**PDE338, Protein PIGMENT DEFECTIVE 338, chloroplastic in Arabidopsis thaliana [Q9M9H4]**

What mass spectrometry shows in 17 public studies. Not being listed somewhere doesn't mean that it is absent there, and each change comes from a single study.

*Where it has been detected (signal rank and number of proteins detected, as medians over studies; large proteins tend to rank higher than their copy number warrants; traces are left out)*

• leaf  #1700 of 3100 (1 study)
• whole plant  #2700 of 7700 (2 studies, 2600 to 2800)
• seedling  #2600 of 5600 (8 studies, middle half 2300 to 3200)
• shoot  #2700 of 4100 (2 studies, 2400 to 3100)

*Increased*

• whole seedlings of Arabidopsis thaliana Col-0 grown 3 days in the dark | 24 h white light vs 0 h (etiolated) | 3.4x (n=3)
• whole seedlings of Arabidopsis thaliana Col-0 grown 3 days in the dark | 48 h white light vs 0 h (etiolated) | 5.7x (n=3)
• whole seedlings of Arabidopsis thaliana Col-0 grown 3 days in the dark | 72 h white light vs 0 h (etiolated) | 5.7x (n=3)
• whole seedlings of Arabidopsis thaliana Col-0 grown 3 days in the dark | 96 h white light vs 0 h (etiolated) | 8.2x (n=3)
• 3-day-old Arabidopsis thaliana seedlings | heterozygous uS10c deletion vs wild type | quantified only in uS10c het (n=3)

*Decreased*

• seedlings of Arabidopsis thaliana Col-0 | gun1-101 clpc1 double mutant (20 days) vs wild type (11 days) | 6.7x (n=3)
• 8-day-old dark-grown seedlings of Arabidopsis thaliana | lon1-1 mutant vs wild type Col-0 | 1.8x (n=3)
• Arabidopsis thaliana Col-0 plants | nitrogen starvation vs control with nitrogen | 4x (n=4)
• Arabidopsis thaliana plants | carbon starvation vs control with carbon, in atg5 knockout | 2.5x (n=4)
• Arabidopsis thaliana plants | nitrogen starvation vs control with nitrogen, in atg5 knockout | 6.7x (n=4)
• Arabidopsis thaliana plants | carbon starvation vs control with carbon, in atg7 knockout | 1.6x (n=4); this study has 3 more such comparisons

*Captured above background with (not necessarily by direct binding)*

• oligo(dT) RNA interactome capture pull-downs from leaves of mature Arabidopsis thaliana Col-0 plants | UV crosslinked vs non-crosslinked oligo(dT) capture | quantified only in UV crosslinked (n=4)
• pull-downs with beads from nucleoplasmic protein extract of Arabidopsis thaliana | AtGRP7 RNA-bait pull-down vs empty beads | 6x (n=4)
• AtGRP7 RNA-bait pull-downs from nuclear protein extract of Arabidopsis thaliana seedlings vs empty-bead pull-downs from nuclear protein extract of Arabidopsis thaliana seedlings | AtGRP7 RNA bait pull-down vs empty beads | quantified only in AtGRP7 RNA bait (n=4)